# APZ42_018744 – ATP synthase subunit e, mitochondrial, Daphnia magna

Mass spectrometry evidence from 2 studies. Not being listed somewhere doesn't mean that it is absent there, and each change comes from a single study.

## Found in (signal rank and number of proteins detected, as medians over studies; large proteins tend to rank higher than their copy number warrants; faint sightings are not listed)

- gut: #750 of 5000 (1 study)
- whole body: #870 of 4400 (1 study)
- whole organism: #770 of 2300 (1 study)